# ftsW – Probable peptidoglycan glycosyltransferase FtsW, Escherichia coli [P0ABG4]

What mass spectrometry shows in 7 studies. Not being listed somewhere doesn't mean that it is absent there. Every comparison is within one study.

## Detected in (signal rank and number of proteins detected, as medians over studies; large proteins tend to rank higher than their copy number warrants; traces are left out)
- cultured cells [rank 1700 of 2600 (3 studies, 1600 to 1700)]

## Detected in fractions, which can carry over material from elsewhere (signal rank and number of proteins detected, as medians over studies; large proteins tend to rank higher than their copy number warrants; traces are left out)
- cultured cells, membrane vesicles, gradient fraction 4 [rank 570 of 2000 (1 study)]
- cultured cells, membrane vesicles, gradient fraction 5 [rank 580 of 2000 (1 study)]

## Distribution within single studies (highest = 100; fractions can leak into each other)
- fractions of cultured cells: membrane vesicles, gradient fraction 4 100, membrane vesicles, gradient fraction 5 92, membrane vesicles, gradient fraction 3 85, membrane vesicles, gradient fraction 6 73, down to membrane vesicles, gradient fraction 8 41

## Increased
- Escherichia coli ATCC 25922 grown to early stationary phase in Mueller-Hinton broth; nitroxoline-resistant mutant M1 vs wild type: 2.3x (n=4)

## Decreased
- Escherichia coli K-12 cells; norvaline added vs no addition, editing-deficient IleRS: 1.6x (n=4)
- soluble fraction of E. coli delta metC cells grown in minimal medium to stationary phase; Resc4 expression vs natural metC expression: 2.1x (n=3)